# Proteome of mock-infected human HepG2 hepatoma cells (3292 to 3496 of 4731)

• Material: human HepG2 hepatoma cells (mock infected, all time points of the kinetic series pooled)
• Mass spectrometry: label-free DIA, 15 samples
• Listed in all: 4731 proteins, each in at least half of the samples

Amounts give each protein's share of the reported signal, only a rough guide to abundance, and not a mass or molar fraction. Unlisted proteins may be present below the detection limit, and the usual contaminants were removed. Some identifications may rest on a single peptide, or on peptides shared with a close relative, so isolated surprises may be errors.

Gene	Description	Abundance (ppm)
RFC2	Replication factor C subunit 2	27
AFG1L	AFG1-like ATPase	27
VPS18	Vacuolar protein sorting-associated protein 18 homolog	27
UBE2J1	Ubiquitin-conjugating enzyme E2 J1	27
SIRT5	NAD-dependent protein deacylase sirtuin-5, mitochondrial	27
MRPS34	Small ribosomal subunit protein mS34	27
GOLGA1	Golgin subfamily A member 1	27
FKBP7	Peptidyl-prolyl cis-trans isomerase FKBP7	27
MET	Hepatocyte growth factor receptor	27
GUSB	Beta-glucuronidase	27
TRIM56	E3 ubiquitin-protein ligase TRIM56	27
RNF126	E3 ubiquitin-protein ligase RNF126	27
UBA2	SUMO-activating enzyme subunit 2	27
TPD52	Tumor protein D52	27
PGPEP1	Pyroglutamyl-peptidase 1	27
NCR3LG1	Natural cytotoxicity triggering receptor 3 ligand 1	27
LAMTOR2	Ragulator complex protein LAMTOR2	27
PRKCA	Protein kinase C alpha type	27
ABCC10	ATP-binding cassette sub-family C member 10	27
CD2AP	CD2-associated protein	27
TACC1	Transforming acidic coiled-coil-containing protein 1	27
ADH4	All-trans-retinol dehydrogenase [NAD(+)] ADH4	27
NIPA1	Magnesium transporter NIPA1	27
TNS2	Tensin-2	27
PAFAH1B2	Platelet-activating factor acetylhydrolase IB subunit alpha2	26
YES1	Tyrosine-protein kinase Yes	26
HTT	Huntingtin	26
TMEM51	Transmembrane protein 51	26
KDSR	3-ketodihydrosphingosine reductase	26
OAS3	2'-5'-oligoadenylate synthase 3	26
SLC1A2	Excitatory amino acid transporter 2	26
GOLGA4	Golgin subfamily A member 4	26
LYPLAL1	Lysophospholipase-like protein 1	26
COPS3	COP9 signalosome complex subunit 3	26
NLE1	Notchless protein homolog 1	26
TMLHE	Trimethyllysine dioxygenase, mitochondrial	26
SNIP1	Smad nuclear-interacting protein 1	26
SDE2	Splicing regulator SDE2	26
ADAM17	Disintegrin and metalloproteinase domain-containing protein 17	26
RNFT1	E3 ubiquitin-protein ligase RNFT1	26
PNKP	Bifunctional polynucleotide phosphatase/kinase	26
PPCS	Phosphopantothenate--cysteine ligase	26
VTA1	Vacuolar protein sorting-associated protein VTA1 homolog	26
NOL4L	Nucleolar protein 4-like	26
GALE	UDP-glucose 4-epimerase	26
ABCF3	ATP-binding cassette sub-family F member 3	26
KLC2	Kinesin light chain 2	26
PBRM1	Protein polybromo-1	26
PIP4K2A	Phosphatidylinositol 5-phosphate 4-kinase type-2 alpha	26
TMEM65	Transmembrane protein 65	26
XPOT	Exportin-T	26
CCDC137	Coiled-coil domain-containing protein 137	26
HPCAL1	Hippocalcin-like protein 1	26
CDKN2AIP	CDKN2A-interacting protein	26
MALSU1	Mitochondrial assembly of ribosomal large subunit protein 1	26
VSNL1	Visinin-like protein 1	26
PRRC2A	Protein PRRC2A	26
TAX1BP1	Tax1-binding protein 1	26
HDAC1	Histone deacetylase 1	26
TAGLN2	Transgelin-2	26
ERC1	ELKS/Rab6-interacting/CAST family member 1	26
TRIM15	E3 ubiquitin-protein ligase TRIM15	26
NUBP1	Cytosolic Fe-S cluster assembly factor NUBP1	26
RHOB	Rho-related GTP-binding protein RhoB	26
DBNL	Drebrin-like protein	26
PPP2CA	Serine/threonine-protein phosphatase 2A catalytic subunit alpha isoform	26
GPAT4	Glycerol-3-phosphate acyltransferase 4	26
TSR1	Pre-rRNA-processing protein TSR1 homolog	26
CYP17A1	Steroid 17-alpha-hydroxylase/17,20 lyase	26
POLRMT	DNA-directed RNA polymerase, mitochondrial	26
ITGB5	Integrin beta-5	26
RCE1	CAAX prenyl protease 2	26
HMG20A	High mobility group protein 20A	26
ADCK5	Uncharacterized aarF domain-containing protein kinase 5	26
TRAPPC4	Trafficking protein particle complex subunit 4	26
TAX1BP3	Tax1-binding protein 3	26
ADCY9	Adenylate cyclase type 9	26
CLIP1	CAP-Gly domain-containing linker protein 1	26
ATXN10	Ataxin-10	26
C17orf75	Protein Njmu-R1	25
TTC1	Tetratricopeptide repeat protein 1	25
SLC38A7	Sodium-coupled neutral amino acid transporter 7	25
EPS15	Epidermal growth factor receptor substrate 15	25
ANTKMT	Adenine nucleotide translocase lysine N-methyltransferase	25
UBE4B	Ubiquitin conjugation factor E4 B	25
SCML2	Sex comb on midleg-like protein 2	25
MARK2	Serine/threonine-protein kinase MARK2	25
PTMS	Parathymosin	25
MYO19	Unconventional myosin-XIX	25
SERPINC1	Antithrombin-III	25
TMEM135	Transmembrane protein 135	25
STAT2	Signal transducer and activator of transcription 2	25
SLC2A2	Solute carrier family 2, facilitated glucose transporter member 2	25
CYFIP2	Cytoplasmic FMR1-interacting protein 2	25
XPO5	Exportin-5	25
RNF2	E3 ubiquitin-protein ligase RING2	25
TMEM263	Transmembrane protein 263	25
ANAPC5	Anaphase-promoting complex subunit 5	25
CLN3	Battenin	25
MYG1	MYG1 exonuclease	25
PARVA	Alpha-parvin	25
DDAH2	Putative hydrolase DDAH2	25
ELOA	Elongin-A	25
UFC1	Ubiquitin-fold modifier-conjugating enzyme 1	25
SATB2	DNA-binding protein SATB2	25
NDRG3	Protein NDRG3	25
RPRD2	Regulation of nuclear pre-mRNA domain-containing protein 2	25
DNLZ	DNL-type zinc finger protein	25
AKAP8L	A-kinase anchor protein 8-like	25
AGL	Glycogen debranching enzyme	25
SNX30	Sorting nexin-30	25
SYF2	Pre-mRNA-splicing factor SYF2	25
DNPH1	5-hydroxymethyl-dUMP N-hydrolase	25
HSPA12A	Heat shock 70 kDa protein 12A	25
THEM4	Acyl-coenzyme A thioesterase THEM4	25
DHX16	Pre-mRNA-splicing factor ATP-dependent RNA helicase DHX16	25
KHK	Ketohexokinase	25
RPTOR	Regulatory-associated protein of mTOR	25
BMP2K	BMP-2-inducible protein kinase	25
CWC22	Pre-mRNA-splicing factor CWC22 homolog	25
ARID1A	AT-rich interactive domain-containing protein 1A	25
CDC23	Cell division cycle protein 23 homolog	25
ACE	Angiotensin-converting enzyme	25
RNF40	E3 ubiquitin-protein ligase BRE1B	25
CFAP20	Cilia- and flagella-associated protein 20	25
CGNL1	Cingulin-like protein 1	25
FLII	Protein flightless-1 homolog	25
SELENOM	Selenoprotein M	25
TXNDC15	Thioredoxin domain-containing protein 15	25
COX19	Cytochrome c oxidase assembly protein COX19	25
POLR3F	DNA-directed RNA polymerase III subunit RPC6	25
DCK	Deoxycytidine kinase	25
SLU7	Pre-mRNA-splicing factor SLU7	25
B3GLCT	Beta-1,3-glucosyltransferase	25
FEN1	Flap endonuclease 1	25
ACTR5	Actin-related protein 5	25
WDR91	WD repeat-containing protein 91	25
STXBP1	Syntaxin-binding protein 1	25
CRELD2	Protein disulfide isomerase CRELD2	25
RPUSD4	Pseudouridylate synthase RPUSD4, mitochondrial	25
DNM1L	Dynamin-1-like protein	24
COTL1	Coactosin-like protein	24
TKTL2	Transketolase-like protein 2	24
COQ6	Ubiquinone biosynthesis monooxygenase COQ6, mitochondrial	24
GET4	Golgi to ER traffic protein 4 homolog	24
HSPBP1	Hsp70-binding protein 1	24
MRPL34	Large ribosomal subunit protein bL34m	24
FXR2	RNA-binding protein FXR2	24
FASTKD1	FAST kinase domain-containing protein 1, mitochondrial	24
RBM6	RNA-binding protein 6	24
ORC5	Origin recognition complex subunit 5	24
PPFIBP2	Liprin-beta-2	24
COPS6	COP9 signalosome complex subunit 6	24
GAS7	Growth arrest-specific protein 7	24
ERBB3	Receptor tyrosine-protein kinase erbB-3	24
PTPRA	Receptor-type tyrosine-protein phosphatase alpha	24
PLIN2	Perilipin-2	24
SMARCD2	SWI/SNF-related matrix-associated actin-dependent regulator of chromatin subfamily D member 2	24
HGSNAT	Heparan-alpha-glucosaminide N-acetyltransferase	24
ZNF512	Zinc finger protein 512	24
APOH	Beta-2-glycoprotein 1	24
TBC1D15	TBC1 domain family member 15	24
FARP2	FERM, ARHGEF and pleckstrin domain-containing protein 2	24
SIRT2	NAD-dependent protein deacetylase sirtuin-2	24
GPHN	Gephyrin	24
FAM83H	Protein FAM83H	24
SYNE2	Nesprin-2	24
NOSIP	Nitric oxide synthase-interacting protein	24
C2	Complement C2	24
ABCF2	ATP-binding cassette sub-family F member 2	24
RSRC1	Serine/Arginine-related protein 53	24
CD99L2	CD99 antigen-like protein 2	24
HERPUD1	Homocysteine-responsive endoplasmic reticulum-resident ubiquitin-like domain member 1 protein	24
SH3GL1	Endophilin-A2	24
RGPD5	RANBP2-like and GRIP domain-containing protein 5/6	24
QRICH1	Transcriptional regulator QRICH1	24
PITHD1	PITH domain-containing protein 1	24
TMEM63B	Mechanosensitive cation channel TMEM63B	24
BLOC1S1	Biogenesis of lysosome-related organelles complex 1 subunit 1	24
OXLD1	Oxidoreductase-like domain-containing protein 1	24
FARSA	Phenylalanine--tRNA ligase alpha subunit	24
PPIL3	Peptidyl-prolyl cis-trans isomerase-like 3	24
ISCU	Iron-sulfur cluster assembly enzyme ISCU	24
CHCHD5	Coiled-coil-helix-coiled-coil-helix domain-containing protein 5	24
DDX31	ATP-dependent DNA helicase DDX31	24
HINT1	Adenosine 5'-monophosphoramidase HINT1	24
XPNPEP1	Xaa-Pro aminopeptidase 1	24
SEC14L2	SEC14-like protein 2	24
MFAP1	Microfibrillar-associated protein 1	24
GOLPH3	Golgi phosphoprotein 3	24
CDC27	Cell division cycle protein 27 homolog	24
FBXO3	F-box only protein 3	24
IGF2	Insulin-like growth factor 2	24
DFFA	DNA fragmentation factor subunit alpha	24
ATF2	Cyclic AMP-dependent transcription factor ATF-2	24
ACTR6	Actin-related protein 6	24
EEFSEC	Selenocysteine-specific elongation factor	24
NDUFB5	NADH dehydrogenase [ubiquinone] 1 beta subcomplex subunit 5, mitochondrial	24
GNAZ	Guanine nucleotide-binding protein G(z) subunit alpha	23
MPZL1	Myelin protein zero-like protein 1	23
ECPAS	Proteasome adapter and scaffold protein ECM29	23
P3H4	Endoplasmic reticulum protein SC65	23
AAK1	AP2-associated protein kinase 1	23
MED10	Mediator of RNA polymerase II transcription subunit 10	23
C2orf69	Mitochondrial protein C2orf69	23